## Pseudomonas aeruginosa PA3225 Probable transcriptional regulator [Q9HZ15]

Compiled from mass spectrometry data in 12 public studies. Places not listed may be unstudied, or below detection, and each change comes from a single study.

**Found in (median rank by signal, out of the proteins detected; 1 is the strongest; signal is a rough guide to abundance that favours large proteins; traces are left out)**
  cultured cells (Pseudomonas aeruginosa with Pseudomonas phage WCHPA-P1)	#500 of 3400 (1 study)
  cultured cells	#1200 of 2800 (9 studies, middle half 1000 to 1300)
  cultured cells (Pseudomonas aeruginosa with Pseudomonas phage phiKZ)	#1300 of 3000 (2 studies, 1300 to 1400)
  intracellular in epithelial cells (Pseudomonas aeruginosa with Homo sapiens)	#2200 of 4200 (1 study)

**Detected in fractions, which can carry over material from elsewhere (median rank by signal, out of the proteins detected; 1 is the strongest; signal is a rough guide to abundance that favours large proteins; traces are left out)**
  cultured cells, extracellular vesicles	#330 of 1800 (1 study)

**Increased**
  Pseudomonas aeruginosa clinical isolate LESB58 grown in cation-adjusted Mueller-Hinton broth | hydrogen peroxide (2 h) vs untreated 2 h control | 1.8x (n=4)